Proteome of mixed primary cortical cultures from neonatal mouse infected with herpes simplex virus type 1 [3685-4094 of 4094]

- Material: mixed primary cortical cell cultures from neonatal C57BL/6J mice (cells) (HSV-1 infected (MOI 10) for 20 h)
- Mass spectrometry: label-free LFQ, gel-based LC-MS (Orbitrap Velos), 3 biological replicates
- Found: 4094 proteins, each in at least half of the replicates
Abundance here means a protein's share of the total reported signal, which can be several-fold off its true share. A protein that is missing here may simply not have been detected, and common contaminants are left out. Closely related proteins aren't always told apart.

Rank,Gene name,Protein name,Amount (ppm)
3685,Ptprj,Receptor-type tyrosine-protein phosphatase eta,2.7
3686,Agap1,"Arf-GAP with GTPase, ANK repeat and PH domain-containing protein 1",2.7
3687,Gas7,Growth arrest-specific protein 7,2.7
3688,Ivns1abp,Influenza virus NS1A-binding protein homolog,2.7
3689,Nucb2,Nucleobindin-2,2.7
3690,Trappc2,Trafficking protein particle complex subunit 2,2.7
3691,Maea,E3 ubiquitin-protein transferase MAEA,2.6
3692,Serinc1,Serine incorporator 1,2.6
3693,Cwc22,Pre-mRNA-splicing factor CWC22 homolog,2.6
3694,Scrn3,Secernin-3,2.6
3695,Edem3,ER degradation-enhancing alpha-mannosidase-like protein 3,2.6
3696,Ccz1,Vacuolar fusion protein CCZ1 homolog,2.6
3697,Rptor,Regulatory-associated protein of mTOR,2.6
3698,Cnot11,CCR4-NOT transcription complex subunit 11,2.6
3699,Fryl,FRY like transcription coactivator,2.6
3700,Znfx1,NFX1-type zinc finger-containing protein 1,2.6
3701,Dab1,Disabled homolog 1,2.6
3702,Gpsm1,G-protein-signaling modulator 1,2.6
3703,Yipf6,Protein YIPF6,2.6
3704,Rbm15,RNA-binding protein 15,2.6
3705,Trmt10c,tRNA methyltransferase 10 homolog C,2.6
3706,Ehmt1,Histone-lysine N-methyltransferase EHMT1,2.6
3707,Ndufaf2,NADH dehydrogenase [ubiquinone] 1 alpha subcomplex assembly factor 2,2.6
3708,Q8VE95,UPF0598 protein C8orf82 homolog,2.6
3709,Mri1,Methylthioribose-1-phosphate isomerase,2.6
3710,Ccdc124,Coiled-coil domain-containing protein 124,2.6
3711,Sdc4,Syndecan-4,2.6
3712,Trip13,Pachytene checkpoint protein 2 homolog,2.6
3713,Dip2a,Disco-interacting protein 2 homolog A,2.6
3714,Fchsd2,F-BAR and double SH3 domains protein 2,2.6
3715,Wdr19,WD repeat-containing protein 19,2.6
3716,Cetn2,Centrin-2,2.6
3717,Trappc1,Trafficking protein particle complex subunit 1,2.6
3718,Tmcc3,Transmembrane and coiled-coil domain protein 3,2.6
3719,Ints7,Integrator complex subunit 7,2.6
3720,Opa3,Optic atrophy 3 protein homolog,2.6
3721,Nme4,"Nucleoside diphosphate kinase, mitochondrial",2.5
3722,Dock4,Dedicator of cytokinesis protein 4,2.5
3723,Cntf,Ciliary neurotrophic factor,2.5
3724,Obsl1,Obscurin-like protein 1,2.5
3725,Trmt5,tRNA (guanine(37)-N(1))-methyltransferase,2.5
3726,Cdv3,Protein CDV3,2.5
3727,Nub1,NEDD8 ultimate buster 1,2.5
3728,Arl10,ADP-ribosylation factor-like protein 10,2.5
3729,Vps41,Vacuolar protein sorting-associated protein 41 homolog,2.5
3730,Aph1a,Gamma-secretase subunit APH-1A,2.5
3731,Ift81,Intraflagellar transport protein 81 homolog,2.5
3732,Alpl,"Alkaline phosphatase, tissue-nonspecific isozyme",2.5
3733,Fyn,Tyrosine-protein kinase Fyn,2.5
3734,Cdh13,Cadherin-13,2.5
3735,Sparc,SPARC,2.5
3736,Golm1,Golgi membrane protein 1,2.5
3737,Gfer,FAD-linked sulfhydryl oxidase ALR,2.5
3738,Slc2a13,Proton myo-inositol cotransporter,2.4
3739,Leng8,Leukocyte receptor cluster member 8 homolog,2.4
3740,Dlg4,Disks large homolog 4,2.4
3741,Adgrl3,Latrophilin-3,2.4
3742,Ufl1,E3 UFM1-protein ligase 1,2.4
3743,Zftraf1,Zinc finger TRAF-type-containing protein 1,2.4
3744,Rint1,RAD50-interacting protein 1,2.4
3745,Mblac1,Metallo-beta-lactamase domain-containing protein 1,2.4
3746,Sirt5,"NAD-dependent protein deacylase sirtuin-5, mitochondrial",2.4
3747,Ctso,Cathepsin O,2.4
3748,Mcee,"Methylmalonyl-CoA epimerase, mitochondrial",2.4
3749,Ikbkg,NF-kappa-B essential modulator,2.4
3750,Ylpm1,YLP motif-containing protein 1,2.4
3751,Tcirg1,V-type proton ATPase subunit a,2.4
3752,Aip,AH receptor-interacting protein,2.4
3753,Dus3l,tRNA-dihydrouridine(47) synthase [NAD(P)(+)]-like,2.4
3754,Hpcal4,Hippocalcin-like protein 4,2.4
3755,Pola1,DNA polymerase alpha catalytic subunit,2.4
3756,Camsap1,Calmodulin-regulated spectrin-associated protein 1,2.4
3757,Agfg2,Arf-GAP domain and FG repeat-containing protein 2,2.4
3758,Golga4,Golgin subfamily A member 4,2.4
3759,Sumf1,Formylglycine-generating enzyme,2.3
3760,Prkci,Protein kinase C iota type,2.3
3761,Cygb,Cytoglobin,2.3
3762,Iqsec2,IQ motif and SEC7 domain-containing protein 2,2.3
3763,Stxbp5,Syntaxin-binding protein 5,2.3
3764,Pcm1,Pericentriolar material 1 protein,2.3
3765,Usp24,Ubiquitin carboxyl-terminal hydrolase 24,2.3
3766,Sema7a,Semaphorin-7A,2.3
3767,Dck,Deoxycytidine kinase,2.3
3768,Pdzd11,PDZ domain-containing protein 11,2.3
3769,Hpcal1,Hippocalcin-like protein 1,2.3
3770,Gnpat,Dihydroxyacetone phosphate acyltransferase,2.3
3771,Micu1,"Calcium uptake protein 1, mitochondrial",2.3
3772,Ndufaf5,"Arginine-hydroxylase NDUFAF5, mitochondrial",2.3
3773,Unc45a,Protein unc-45 homolog A,2.3
3774,Mlycd,"Malonyl-CoA decarboxylase, mitochondrial",2.3
3775,Naa20,N-alpha-acetyltransferase 20,2.3
3776,Grk2,Beta-adrenergic receptor kinase 1,2.3
3777,Agrn,Agrin,2.3
3778,Dhtkd1,2-oxoadipate dehydrogenase complex component E1,2.3
3779,Emd,Emerin,2.3
3780,Msto1,Protein misato homolog 1,2.3
3781,Pdcd11,Protein RRP5 homolog,2.3
3782,Cpap,Centrosomal P4.1-associated protein,2.2
3783,Dab2ip,Disabled homolog 2-interacting protein,2.2
3784,Smg1,Serine/threonine-protein kinase SMG1,2.2
3785,Morf4l1,Mortality factor 4-like protein 1,2.2
3786,Pllp,Plasmolipin,2.2
3787,Dnajb12,DnaJ homolog subfamily B member 12,2.2
3788,Hbs1l,HBS1-like protein,2.2
3789,Med18,Mediator of RNA polymerase II transcription subunit 18,2.2
3790,Pet100,"Protein PET100 homolog, mitochondrial",2.2
3791,Cyb5r4,Cytochrome b5 reductase 4,2.2
3792,Ccdc40,Coiled-coil domain-containing protein 40,2.2
3793,Pmm2/Pmm1,Phosphomannomutase 2,2.2
3794,Ppt2,Lysosomal thioesterase PPT2,2.2
3795,Sec24a,Protein transport protein Sec24A,2.2
3796,Efnb3,Ephrin-B3,2.2
3797,Mboat2,Membrane-bound glycerophospholipid O-acyltransferase 2,2.2
3798,Tmsb15l,Thymosin beta 15b like,2.2
3799,Gadd45gip1,Large ribosomal subunit protein mL64,2.1
3800,Fau,Ubiquitin-like FUBI-ribosomal protein eS30 fusion protein,2.1
3801,Med23,Mediator of RNA polymerase II transcription subunit 23,2.1
3802,Klhdc4,Kelch domain-containing protein 4,2.1
3803,Dglucy,"D-glutamate cyclase, mitochondrial",2.1
3804,Cplx1,Complexin-1,2.1
3805,Dhx32,Putative pre-mRNA-splicing factor ATP-dependent RNA helicase DHX32,2.1
3806,Exoc6b,Exocyst complex component 6B,2.1
3807,Cd44,CD44 antigen,2.1
3808,Atad2b,"ATPase family, AAA domain containing 2B",2.1
3809,L2hgdh,"L-2-hydroxyglutarate dehydrogenase, mitochondrial",2.1
3810,Lrp8,Low-density lipoprotein receptor-related protein 8,2.1
3811,Nudt7,Peroxisomal coenzyme A diphosphatase NUDT7,2.1
3812,Nt5c3a,Cytosolic 5'-nucleotidase 3A,2.1
3813,Tsen15,tRNA-splicing endonuclease subunit Sen15,2.1
3814,Specc1,Cytospin-B,2.1
3815,Mlc1,Membrane protein MLC1,2.1
3816,Paxbp1,PAX3- and PAX7-binding protein 1,2.1
3817,Neb,Nebulin,2.1
3818,Tor1aip1,Torsin-1A-interacting protein 1,2.1
3819,Dgke,Diacylglycerol kinase epsilon,2.1
3820,Sec16a,Protein transport protein Sec16A,2.1
3821,Aox1,Aldehyde oxidase 1,2.1
3822,Nedd1,Protein NEDD1,2.1
3823,Galnt16,Polypeptide N-acetylgalactosaminyltransferase 16,2
3824,Cebpzos,Protein CEBPZOS,2
3825,Eif4ebp2,Eukaryotic translation initiation factor 4E-binding protein 2,2
3826,Eloa,Elongin-A,2
3827,Snx16,Sorting nexin-16,2
3828,Tulp3,Tubby-related protein 3,2
3829,Ddx50,ATP-dependent RNA helicase DDX50,2
3830,Pam,Peptidyl-glycine alpha-amidating monooxygenase,2
3831,Nck1,SH2/SH3 adapter protein Nck1,2
3832,Inppl1,"Phosphatidylinositol 3,4,5-trisphosphate 5-phosphatase 2",2
3833,Tpd52,Tumor protein D52,2
3834,Gnb5,Guanine nucleotide-binding protein subunit beta-5,2
3835,Cars2,"Probable cysteine--tRNA ligase, mitochondrial",2
3836,Abca1,Phospholipid-transporting ATPase ABCA1,2
3837,Zyg11b,Protein zyg-11 homolog B,2
3838,Trim32,E3 ubiquitin-protein ligase TRIM32,2
3839,Slc30a5,Proton-coupled zinc antiporter SLC30A5,2
3840,Fndc3b,Fibronectin type III domain-containing protein 3B,2
3841,Mgat1,"Alpha-1,3-mannosyl-glycoprotein 2-beta-N-acetylglucosaminyltransferase",2
3842,Arhgap18,Rho GTPase-activating protein 18,2
3843,Hpf1,Histone PARylation factor 1,1.9
3844,Dync2h1,Cytoplasmic dynein 2 heavy chain 1,1.9
3845,Asl,Argininosuccinate lyase,1.9
3846,Osbpl5,Oxysterol-binding protein-related protein 5,1.9
3847,Sdhaf2,"Succinate dehydrogenase assembly factor 2, mitochondrial",1.9
3848,Thnsl1,Threonine synthase-like 1,1.9
3849,Sorcs1,VPS10 domain-containing receptor SorCS1,1.9
3850,Ctif,CBP80/20-dependent translation initiation factor,1.9
3851,Pacsin3,Protein kinase C and casein kinase II substrate protein 3,1.9
3852,Maged1,Melanoma-associated antigen D1,1.9
3853,Mib1,E3 ubiquitin-protein ligase MIB1,1.9
3854,Plod1,"Procollagen-lysine,2-oxoglutarate 5-dioxygenase 1",1.9
3855,Ccdc88c,Protein Daple,1.9
3856,Celsr2,Cadherin EGF LAG seven-pass G-type receptor 2,1.9
3857,Zer1,Protein zer-1 homolog,1.9
3858,Ddr1,Epithelial discoidin domain-containing receptor 1,1.9
3859,Tap2,Antigen peptide transporter 2,1.9
3860,Cdh4,Cadherin-4,1.8
3861,Parp12,Protein mono-ADP-ribosyltransferase PARP12,1.8
3862,Aktip,AKT-interacting protein,1.8
3863,Podxl,Podocalyxin,1.8
3864,Pou3f3/Pou3f2/Pou3f1,"POU domain, class 3, transcription factor 3",1.8
3865,Zbtb20,Zinc finger and BTB domain-containing protein 20,1.8
3866,Dnajb6,DnaJ homolog subfamily B member 6,1.8
3867,Serpinb9,Leukocyte elastase inhibitor,1.8
3868,Ccny,Cyclin-Y,1.8
3869,Myorg,Myogenesis-regulating glycosidase,1.8
3870,Tdg,G/T mismatch-specific thymine DNA glycosylase,1.8
3871,Itgb2,Integrin beta-2,1.8
3872,Bmi1,Polycomb complex protein BMI-1,1.8
3873,Foxred2,FAD-dependent oxidoreductase domain-containing protein 2,1.8
3874,Tmem126b,"Complex I assembly factor TMEM126B, mitochondrial",1.8
3875,As3mt,Arsenite methyltransferase,1.8
3876,Slc27a4,Long-chain fatty acid transport protein 4,1.7
3877,Esyt1,Extended synaptotagmin-1,1.7
3878,Mag,Myelin-associated glycoprotein,1.7
3879,Plxnb3,Plexin-B3,1.7
3880,Dcun1d2,DCN1-like protein 2,1.7
3881,Prnp,Major prion protein,1.7
3882,Larp4b,La-related protein 4B,1.7
3883,Nfkb1,Nuclear factor NF-kappa-B p105 subunit,1.7
3884,Ssr3,Translocon-associated protein subunit gamma,1.7
3885,Ppat,Amidophosphoribosyltransferase,1.7
3886,Pias1/Pias2,E3 SUMO-protein ligase PIAS1,1.7
3887,Pcbp4,Poly(rC)-binding protein 4,1.7
3888,Ypel5,Protein yippee-like 5,1.7
3889,Lyz2,Lysozyme C-2,1.7
3890,Echdc2,"Enoyl-CoA hydratase domain-containing protein 2, mitochondrial",1.7
3891,Bcan,Brevican core protein,1.7
3892,Nelfa,Negative elongation factor A,1.7
3893,Surf2,Surfeit locus protein 2,1.7
3894,Senp7,Sentrin-specific protease 7,1.7
3895,Fnbp1,Formin-binding protein 1,1.7
3896,Afg3l1,Mitochondrial inner membrane m-AAA protease component AFG3L1,1.6
3897,Slc44a1,Choline transporter-like protein 1,1.6
3898,Jam2,Junctional adhesion molecule B,1.6
3899,Ccnh,Cyclin-H,1.6
3900,Chlsn,Cholesin,1.6
3901,Timm17b,Mitochondrial import inner membrane translocase subunit Tim17-B,1.6
3902,Wdr43,WD repeat-containing protein 43,1.6
3903,Nup50,Nuclear pore complex protein Nup50,1.6
3904,Fgf2,Fibroblast growth factor 2,1.6
3905,Lrfn4,Leucine-rich repeat and fibronectin type-III domain-containing protein 4,1.6
3906,Ptprd,Receptor-type tyrosine-protein phosphatase delta,1.6
3907,Nrxn3,Neurexin-3,1.6
3908,Coa6,Cytochrome c oxidase assembly factor 6 homolog,1.6
3909,Ints1,Integrator complex subunit 1,1.6
3910,Dnmt3a,DNA (cytosine-5)-methyltransferase 3A,1.6
3911,Exd2,Exonuclease 3'-5' domain-containing protein 2,1.6
3912,Inf2,Inverted formin-2,1.6
3913,Mkln1,Muskelin,1.6
3914,Phax,Phosphorylated adapter RNA export protein,1.6
3915,Hddc2,5'-deoxynucleotidase HDDC2,1.6
3916,Wdr81,WD repeat-containing protein 81,1.5
3917,Gatad2a,Transcriptional repressor p66 alpha,1.5
3918,Man2a1,Alpha-mannosidase 2,1.5
3919,Cspg4,Chondroitin sulfate proteoglycan 4,1.5
3920,Qrsl1,"Glutamyl-tRNA(Gln) amidotransferase subunit A, mitochondrial",1.5
3921,Ptn,Pleiotrophin,1.5
3922,Carmil1,F-actin-uncapping protein LRRC16A,1.5
3923,Kif21a,Kinesin-like protein KIF21A,1.5
3924,Pik3r4,Phosphoinositide 3-kinase regulatory subunit 4,1.5
3925,H6pd,GDH/6PGL endoplasmic bifunctional protein,1.5
3926,Pop1,"Processing of precursor 1, ribonuclease P/MRP family, (S. cerevisiae)",1.5
3927,Nlgn1,Neuroligin-1,1.5
3928,Calcoco1,Calcium-binding and coiled-coil domain-containing protein 1,1.5
3929,Pgm5,Phosphoglucomutase-like protein 5,1.5
3930,Kdm3b,Lysine-specific demethylase 3B,1.5
3931,Dapp1,Dual adapter for phosphotyrosine and 3-phosphotyrosine and 3-phosphoinositide,1.5
3932,Man1b1,"Endoplasmic reticulum mannosyl-oligosaccharide 1,2-alpha-mannosidase",1.5
3933,Ythdc1,YTH domain-containing protein 1,1.5
3934,Med17,Mediator of RNA polymerase II transcription subunit 17,1.5
3935,Ccdc92,Coiled-coil domain-containing protein 92,1.5
3936,Sppl2a,Signal peptide peptidase-like 2A,1.4
3937,Erbb4/Erbb2,Receptor tyrosine-protein kinase erbB-4,1.4
3938,Arg2,"Arginase-2, mitochondrial",1.4
3939,Larp1,La-related protein 1,1.4
3940,Ly6h,Lymphocyte antigen 6H,1.4
3941,B3galnt1,"UDP-GalNAc:beta-1,3-N-acetylgalactosaminyltransferase 1",1.4
3942,Hmgn1,Non-histone chromosomal protein HMG-14,1.4
3943,Cdc123,Translation initiation factor eIF2 assembly protein,1.4
3944,Tatdn1,Deoxyribonuclease TATDN1,1.4
3945,Hk2,Hexokinase-2,1.4
3946,Isy1,Pre-mRNA-splicing factor ISY1 homolog,1.4
3947,Tmem132a,Transmembrane protein 132A,1.4
3948,Ripk2,Receptor-interacting serine/threonine-protein kinase 2,1.4
3949,Mcur1,Mitochondrial calcium uniporter regulator 1,1.4
3950,Adam17,Disintegrin and metalloproteinase domain-containing protein 17,1.4
3951,Actn2,Alpha-actinin-2,1.4
3952,Hspa12a,Heat shock 70 kDa protein 12A,1.4
3953,Lrrn1,Leucine-rich repeat neuronal protein 1,1.4
3954,Stard10,START domain-containing protein 10,1.4
3955,Mdga1,MAM domain-containing glycosylphosphatidylinositol anchor protein 1,1.4
3956,Gemin4,Gem (Nuclear organelle) associated protein 4,1.3
3957,Gtf3c1,General transcription factor 3C polypeptide 1,1.3
3958,Heatr3,HEAT repeat-containing protein 3,1.3
3959,Upf2,Regulator of nonsense transcripts 2,1.3
3960,Rab3gap2,Rab3 GTPase-activating protein non-catalytic subunit,1.3
3961,Cfap410,Cilia- and flagella-associated protein 410,1.3
3962,Hscb,Iron-sulfur cluster co-chaperone protein HscB,1.3
3963,Kif5a,Kinesin heavy chain isoform 5A,1.3
3964,Pex3,Peroxisomal biogenesis factor 3,1.3
3965,Ubr1,E3 ubiquitin-protein ligase UBR1,1.3
3966,Rufy1,RUN and FYVE domain-containing protein 1,1.3
3967,Ptgfrn,Prostaglandin F2 receptor negative regulator,1.3
3968,Parvb,Beta-parvin,1.3
3969,Grip1,Glutamate receptor-interacting protein 1,1.3
3970,Pip4k2a,Phosphatidylinositol 5-phosphate 4-kinase type-2 alpha,1.3
3971,Rnf181,E3 ubiquitin-protein ligase RNF181,1.3
3972,Coq5,"2-methoxy-6-polyprenyl-1,4-benzoquinol methylase, mitochondrial",1.3
3973,Vti1a,Vesicle transport through interaction with t-SNAREs homolog 1A,1.3
3974,Spock3,Testican-3,1.3
3975,Pdk2,"[Pyruvate dehydrogenase (acetyl-transferring)] kinase isozyme 2, mitochondrial",1.3
3976,Ankle2,Ankyrin repeat and LEM domain-containing protein 2,1.2
3977,Nup35,Nucleoporin NUP35,1.2
3978,Ctage5,cTAGE family member 5,1.2
3979,Epn1,Epsin-1,1.2
3980,Mcam,Cell surface glycoprotein MUC18,1.2
3981,C4b,Complement C4-B,1.2
3982,Usp11,Ubiquitin carboxyl-terminal hydrolase 11,1.2
3983,Cmtm5,CKLF-like MARVEL transmembrane domain-containing protein 5,1.2
3984,Lsm14b,Protein LSM14 homolog B,1.2
3985,Sparcl1,SPARC-like protein 1,1.2
3986,Acox2,Peroxisomal acyl-coenzyme A oxidase 2,1.2
3987,Lamb2,Laminin subunit beta-2,1.2
3988,Prpf40b,Pre-mRNA-processing factor 40 homolog B,1.2
3989,Pcdh10,OL-protocadherin isoform,1.2
3990,Gpat4,Glycerol-3-phosphate acyltransferase 4,1.2
3991,Dennd4c,DENN domain-containing protein 4C,1.2
3992,Tmed3,Transmembrane emp24 domain-containing protein 3,1.2
3993,Robo1,Roundabout homolog 1,1.1
3994,Rbms1/Rbms3,"RNA-binding motif, single-stranded-interacting protein 1",1.1
3995,Chmp2b,Charged multivesicular body protein 2b,1.1
3996,Aplp2,Amyloid beta precursor like protein 2,1.1
3997,Selenos,Selenoprotein S,1.1
3998,Mtr,Methionine synthase,1.1
3999,Mzt2,Mitotic-spindle organizing protein 2,1.1
4000,Zzef1,Zinc finger ZZ-type and EF-hand domain-containing protein 1,1.1
4001,Flad1,FAD synthase,1.1
4002,Hspg2,Basement membrane-specific heparan sulfate proteoglycan core protein,1.1
4003,Wdr7,WD repeat-containing protein 7,1.1
4004,Mrpl30,Large ribosomal subunit protein uL30m,1.1
4005,Wrnip1,ATPase WRNIP1,1.1
4006,Map4k5,Mitogen-activated protein kinase kinase kinase kinase 5,1.1
4007,Dock3,Dedicator of cytokinesis protein 3,1.1
4008,Tcf25,Ribosome quality control complex subunit TCF25,1
4009,Arl2bp,ADP-ribosylation factor-like protein 2-binding protein,1
4010,Tmem231,Transmembrane protein 231,1
4011,Lrrfip2/Lrrfip1,Leucine-rich repeat flightless-interacting protein 2,1
4012,Gosr1,Golgi SNAP receptor complex member 1,1
4013,Prom1,Prominin-1,1
4014,Ireb2,Iron-responsive element-binding protein 2,1
4015,Ddrgk1,DDRGK domain-containing protein 1,1
4016,Tamm41,"Phosphatidate cytidylyltransferase, mitochondrial",1
4017,Clcn3,H(+)/Cl(-) exchange transporter 3,1
4018,Gak,Cyclin-G-associated kinase,1
4019,Arrb2,Beta-arrestin-2,1
4020,Cmtm6,CKLF-like MARVEL transmembrane domain-containing protein 6,0.98
4021,Slc37a4,"Solute carrier family 37 (Glucose-6-phosphate transporter), member 4",0.97
4022,Nrp2,Neuropilin-2,0.97
4023,Pxdn,Peroxidasin homolog,0.97
4024,Cdkn1b,Cyclin-dependent kinase inhibitor 1B,0.95
4025,Gigyf2,GRB10-interacting GYF protein 2,0.94
4026,Slc44a2,Choline transporter-like protein 2,0.94
4027,Phc2/Phc3,Polyhomeotic-like protein 2,0.93
4028,Pcdh8,Protocadherin-8,0.92
4029,Golga1,Golgin subfamily A member 1,0.91
4030,Gcc1,GRIP and coiled-coil domain-containing protein 1,0.91
4031,Arsk,Arylsulfatase K,0.9
4032,Serpinb1a,Leukocyte elastase inhibitor A,0.9
4033,Sumo3,Small ubiquitin-related modifier 3,0.89
4034,Serpina3n,Serine protease inhibitor A3N,0.88
4035,Sema4b,Semaphorin-4B,0.88
4036,Dzip1l,Cilium assembly protein DZIP1L,0.87
4037,Col11a1,Collagen alpha-1(XI) chain,0.87
4038,Cpeb2,Cytoplasmic polyadenylation element-binding protein 2,0.86
4039,Pcdh1,Protocadherin 1,0.85
4040,Uhrf1,E3 ubiquitin-protein ligase UHRF1,0.85
4041,Rbbp6,E3 ubiquitin-protein ligase RBBP6,0.85
4042,Heatr6,HEAT repeat-containing protein 6,0.84
4043,Babam1,BRISC and BRCA1-A complex member 1,0.83
4044,Lama5,Laminin subunit alpha-5,0.83
4045,Pold1,DNA polymerase delta catalytic subunit,0.82
4046,Taok2,Serine/threonine-protein kinase TAO2,0.81
4047,Necab2,N-terminal EF-hand calcium-binding protein 2,0.79
4048,Wdr4,tRNA (guanine-N(7)-)-methyltransferase non-catalytic subunit WDR4,0.79
4049,Aplp1,Amyloid beta precursor like protein 1,0.79
4050,Glrx2,"Glutaredoxin-2, mitochondrial",0.78
4051,Cntn2,Contactin-2,0.78
4052,Usp48,Ubiquitin carboxyl-terminal hydrolase 48,0.75
4053,Ipo13,Importin-13,0.75
4054,Lcn2,Neutrophil gelatinase-associated lipocalin,0.73
4055,Ank3,Ankyrin-3,0.73
4056,Vldlr,Very low-density lipoprotein receptor,0.72
4057,Mdc1,Mediator of DNA damage checkpoint protein 1,0.72
4058,Washc1,WASH complex subunit 1,0.72
4059,P3h1,Prolyl 3-hydroxylase 1,0.7
4060,Amer1,APC membrane recruitment protein 1,0.7
4061,Bcam,Basal cell adhesion molecule,0.69
4062,Gtpbp4,GTP-binding protein 4,0.69
4063,Morc2a,ATPase MORC2A,0.68
4064,C1qc,Complement C1q subcomponent subunit C,0.67
4065,Mtmr6,"Phosphatidylinositol-3,5-bisphosphate 3-phosphatase MTMR6",0.66
4066,Brinp2,BMP/retinoic acid-inducible neural-specific protein 2,0.64
4067,Atp2c1,Calcium-transporting ATPase type 2C member 1,0.6
4068,B4gat1,"Beta-1,4-glucuronyltransferase 1",0.6
4069,Mmp2,72 kDa type IV collagenase,0.59
4070,C1qb,Complement C1q subcomponent subunit B,0.58
4071,Timp2,Metalloproteinase inhibitor 2,0.58
4072,Csmd1,CUB and sushi domain-containing protein 1,0.55
4073,Cx3cl1,Fractalkine,0.54
4074,Aagab,Alpha- and gamma-adaptin-binding protein p34,0.53
4075,Sdf4,45 kDa calcium-binding protein,0.52
4076,Gpc2,Glypican-2,0.52
4077,Efemp2,EGF-containing fibulin-like extracellular matrix protein 2,0.5
4078,Slc13a3,Na(+)/dicarboxylate cotransporter 3,0.5
4079,Rarres2,Retinoic acid receptor responder protein 2,0.49
4080,Fstl1,Follistatin-related protein 1,0.42
4081,Arap1,"Arf-GAP with Rho-GAP domain, ANK repeat and PH domain-containing protein 1",0.41
4082,Nfkb2,Nuclear factor NF-kappa-B p100 subunit,0.4
4083,Exoc7,Exocyst complex component 7,0.36
4084,Spon1,Spondin-1,0.34
4085,Xylt1,Xylosyltransferase 1,0.29
4086,Fn1,Fibronectin,0.26
4087,Ptgds,Prostaglandin-H2 D-isomerase,0.25
4088,St8sia2,"Alpha-2,8-sialyltransferase 8B",0.23
4089,Enpp2,Autotaxin,0.23
4090,Heg1,Protein HEG homolog 1,0.21
4091,Tcn2,Transcobalamin-2,0.21
4092,Qsox1,Sulfhydryl oxidase 1,0.2
4093,Dcc,Netrin receptor DCC,0.19
4094,Igfbp5,Insulin-like growth factor-binding protein 5,0.17